Nqo2 – Ribosyldihydronicotinamide dehydrogenase [quinone], Mus musculus [Q9JI75] (entries 1 to 156 of 313)

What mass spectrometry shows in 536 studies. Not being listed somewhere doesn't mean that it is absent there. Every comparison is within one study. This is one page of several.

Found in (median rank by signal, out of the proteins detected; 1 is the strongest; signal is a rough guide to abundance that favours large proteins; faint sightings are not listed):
  liver endothelial cells: #170 of 4100 (1 study)
  liver sinusoidal endothelial cells: #360 of 6500 (1 study)
  peritoneal macrophages: #540 of 6800 (1 study)
  blood basophils: #440 of 3700 (1 study)
  liver: #570 of 4500 (96 studies, middle half 450 to 740)
  Hoxb8-derived macrophages: #630 of 5100 (2 studies, 620 to 640)
  peritoneal mast cells: #670 of 4700 (1 study)
  rectus femoris muscle: #520 of 2700 (1 study)
  peripheral nerve: #580 of 2900 (1 study)
  left ventricle: #840 of 4700 (6 studies, 470 to 960)
  quadriceps muscle: #680 of 3100 (3 studies, 470 to 1300)
  right ventricle: #890 of 4800 (4 studies, 540 to 920)
  triceps brachii muscle: #610 of 2000 (1 study)
  heart: #850 of 3800 (30 studies, middle half 750 to 1100)
  C2C12 myoblasts: #580 of 1700 (1 study)
  lung neutrophils: #910 of 4000 (2 studies, 820 to 990)
  hepatocytes: #920 of 3900 (5 studies, 330 to 1700)
  calvarial osteoblasts: #1000 of 4800 (1 study)
  gastrocnemius muscle: #850 of 3100 (6 studies, 490 to 1200)
  Hepa 1-6 cells: #1200 of 6100 (2 studies, 970 to 1500)
  skeletal muscle: #920 of 3500 (14 studies, middle half 830 to 1300)
  glomeruli: #1600 of 9700 (1 study)
  heart left ventricle: #870 of 2900 (7 studies, 580 to 2700)
  pericytes: #1200 of 5000 (1 study)
  splenic red pulp macrophages: #1300 of 6400 (1 study)
  soleus muscle: #1100 of 4500 (6 studies, 660 to 2000)
  pancreatic cancer organoids: #1200 of 5100 (1 study)
  visceral adipose tissue: #1300 of 6300 (2 studies, 820 to 1900)
  bone marrow neutrophils: #1100 of 4000 (3 studies, 930 to 1100)
  cardiomyocytes: #1100 of 3900 (2 studies, 930 to 1200)
  sciatic nerve: #1300 of 5500 (6 studies, 830 to 1700)
  peritoneal exudate cells: #1200 of 4700 (1 study)
  thoracic aorta: #1500 of 7900 (1 study)
  diaphragm: #1400 of 6100 (1 study)
  left atrium: #1300 of 5300 (2 studies, 1200 to 1300)
  right atrium: #1300 of 5500 (2 studies, 1200 to 1400)
  bone marrow-derived macrophages: #1300 of 5100 (11 studies, middle half 1200 to 1400)
  subcutaneous adipose tissue: #1400 of 6200 (2 studies, 960 to 1900)
  sperm: #1100 of 3800 (2 studies, 1000 to 1200)
  cortex: #1500 of 6700 (1 study)
  AML cells: #1400 of 5600 (1 study)
  tibialis anterior muscle: #860 of 2000 (3 studies, 760 to 1300)
  jejunum: #1700 of 7600 (2 studies, 1100 to 2300)
  muscle: #1200 of 3500 (2 studies, 1100 to 1300)
  muscle-tendon junction: #1200 of 3400 (1 study)
  lung: #1500 of 5800 (17 studies, middle half 1300 to 2000)
  IMG microglial cells: #1800 of 7700 (2 studies, 1500 to 2000)
  macrophages: #1500 of 5500 (2 studies, 1000 to 2000)
  lung adenocarcinoma cells: #1500 of 5500 (1 study)
  subcutaneous white adipose tissue: #1600 of 6100 (3 studies, 1100 to 2100)
  kidney: #1500 of 5100 (24 studies, middle half 1200 to 1700)
  brown adipose tissue: #1400 of 4300 (11 studies, middle half 1100 to 1700)
  gonadal white adipocytes: #1800 of 7600 (1 study)
  blood plasma: #920 of 1900 (2 studies, 900 to 940)
  primary hepatocytes: #1500 of 4900 (2 studies, 690 to 2300)
  cancer-associated fibroblasts: #1600 of 5500 (1 study)
  cortical cultures: #1400 of 4200 (1 study)
  cortical cultures (Mus musculus with Human alphaherpesvirus 1): #1400 of 4100 (1 study)
  ovary: #1900 of 6900 (2 studies, 1800 to 1900)
  intestine: #1800 of 6000 (4 studies, 770 to 4000)
  immortalized bone marrow-derived macrophages: #1500 of 4400 (5 studies, 930 to 2300)
  glomerular endothelial cells: #1400 of 4000 (1 study)
  AML12 cells: #1400 of 4100 (3 studies, 1100 to 1700)
  N9 microglia: #1800 of 6300 (1 study)
  RAW264.7 cells (Mus musculus with Streptococcus suis): #1200 of 2800 (1 study)
  submandibular gland: #1400 of 3900 (1 study)
  nucleus pulposus: #1500 of 4300 (1 study)
  blood myeloid cells: #1800 of 6000 (1 study)
  synovial fluid: #1000 of 2000 (1 study)
  brain endothelial cells: #1500 of 4300 (5 studies, 1500 to 1900)
  RAW264.7 cells: #1700 of 5300 (3 studies, 1700 to 3200)
  alveolar macrophages: #1500 of 4000 (1 study)
  saliva: #1300 of 2700 (1 study)
  C2C12 cells: #1900 of 6100 (2 studies, 1200 to 2500)
  epididymal white adipose tissue: #1800 of 5500 (4 studies, 730 to 2200)
  cultured microglia: #2000 of 7000 (1 study)
  midbrain: #1700 of 5100 (1 study)
  lineage-negative bone marrow cells: #1500 of 4000 (1 study)
  granulosa cells: #1400 of 3200 (1 study)
  Y1 cells: #1400 of 3400 (1 study)
  testis: #2000 of 6600 (6 studies, 1600 to 3500)
  reticulocytes: #1200 of 2500 (1 study)
  LLC cells: #1800 of 5500 (1 study)
  spleen: #2000 of 6600 (11 studies, middle half 1600 to 2300)
  natural killer cells: #1700 of 4600 (2 studies, 1200 to 2200)
  kidney glomerulus: #2400 of 8800 (1 study)
  dorsal root ganglion: #2200 of 7900 (3 studies, 1000 to 3100)
  bone marrow-derived dendritic cells: #1400 of 3200 (1 study)
  hepatoma cells: #2400 of 8600 (1 study)
  aorta: #1600 of 4000 (4 studies, 1100 to 2100)
  mast cells: #2100 of 6600 (1 study)
  cerebrospinal fluid: #1200 of 1900 (3 studies, 950 to 1200)
  pancreas: #2300 of 7400 (2 studies, 2100 to 2400)
  ileum: #2100 of 6100 (1 study)
  preosteoclasts: #2000 of 5600 (1 study)
  forearm bone: #2100 of 6400 (1 study)
  spinal cord: #2000 of 5400 (2 studies, 1600 to 2300)
  distal colon: #2100 of 6000 (1 study)
  adipose tissue: #2200 of 6500 (1 study)
  glomerulus: #2000 of 5100 (4 studies, 660 to 2200)
  thymus: #2500 of 7800 (3 studies, 1900 to 3600)
  MutuDC cells: #2200 of 6400 (1 study)
  bone marrow monocytes: #1800 of 4100 (1 study)
  skin fibroblasts: #2100 of 5400 (1 study)
  hematopoietic progenitor cells: #2300 of 6600 (1 study)
  calvaria: #1900 of 4600 (1 study)
  forebrain: #2500 of 7600 (1 study)
  proximal colon: #2200 of 5900 (1 study)
  pelvis: #2200 of 6100 (1 study)
  kidney cortex: #1200 of 1700 (1 study)
  bone marrow: #2500 of 7600 (2 studies)
  tendon: #1700 of 3600 (1 study)
  thalamus: #2700 of 8800 (1 study)
  Ba/F3 cells: #2000 of 4900 (3 studies, 1900 to 2800)
  3T3-L1 adipocytes: #1600 of 3000 (1 study)
  pancreatic islets: #2500 of 7200 (4 studies, 1800 to 2800)
  retina: #2200 of 5300 (6 studies, 330 to 3600)
  CGR8 cells: #2300 of 6000 (1 study)
  colon: #2100 of 4800 (7 studies, 1800 to 3100)
  small intestine: #2400 of 6000 (2 studies, 2000 to 2800)
  small cell lung cancer cells: #2300 of 5700 (1 study)
  γδT17 cells: #2400 of 6100 (1 study)
  femur: #2500 of 6200 (1 study)
  neuroblastoma tumor: #2800 of 8200 (2 studies, 2000 to 3700)
  mesangial cells: #1900 of 3500 (1 study)
  gonadal adipose tissue: #2500 of 6400 (1 study)
  large intestine: #2800 of 7300 (1 study)
  cortical astrocytes: #2600 of 6500 (1 study)
  microglia: #2600 of 6000 (9 studies, middle half 2100 to 3200)
  lung tumor: #2500 of 5500 (1 study)
  sublingual gland: #2100 of 3900 (1 study)
  reprogrammed hepatocytes: #2100 of 3800 (1 study)
  frontal cortex: #2500 of 5400 (2 studies, 1400 to 3600)
  pancreatic ductal adenocarcinoma xenograft (Homo sapiens with Mus musculus): #1800 of 2800 (1 study)
  muscle stem cells: #2600 of 5900 (2 studies, 1800 to 3400)
  prostate: #1900 of 3100 (2 studies, 1900 to 2000)
  cerebellum: #2700 of 6000 (5 studies, 1800 to 3100)
  bone marrow inflammatory monocytes: #2800 of 6700 (1 study)
  immortalized macrophages: #2400 of 4900 (1 study)
  astrocytes: #2900 of 6800 (2 studies, 2300 to 3500)
  Hoxb8-FL cells: #1800 of 2600 (1 study)
  bone marrow-derived dendritic cells (Mus musculus with Murine coronavirus): #1800 of 2600 (1 study)
  BV-2 cells: #2800 of 6200 (3 studies, 1400 to 3200)
  paw skin: #2900 of 6900 (2 studies, 2900 to 3000)
  cerebral cortex: #2900 of 6900 (6 studies, 1900 to 4600)
  pluripotent stem cells: #3000 of 7000 (1 study)
  liver-recruited macrophages: #2400 of 4600 (1 study)
  preMegE bone marrow progenitors: #2300 of 4200 (1 study)
  lung fibroblasts: #3000 of 7100 (1 study)
  lymph node fibroblastic reticular cells: #1900 of 2800 (1 study)
  fibroblasts: #3200 of 7900 (1 study)
  blood progenitor cells: #3300 of 8300 (1 study)
  Pfa1 cells: #2300 of 4100 (1 study)
  CLU177 cells: #2400 of 4100 (1 study)
  neural retina: #2700 of 5300 (1 study)
  podocytes: #2700 of 5500 (2 studies, 1700 to 3800)